Equus caballus O97641 – Fibrinogen A-alpha chain

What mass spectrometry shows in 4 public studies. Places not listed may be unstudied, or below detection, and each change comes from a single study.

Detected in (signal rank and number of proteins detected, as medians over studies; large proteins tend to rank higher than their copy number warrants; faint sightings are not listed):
  blood plasma | #6 of 91 (1 study)
  synovial fluid | #18 of 420 (2 studies, 13 to 23)
  blood serum | #28 of 66 (1 study)

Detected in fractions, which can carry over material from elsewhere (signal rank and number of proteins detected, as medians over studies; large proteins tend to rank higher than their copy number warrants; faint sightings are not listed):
  synovial fluid, depleted of abundant proteins | #24 of 280 (1 study)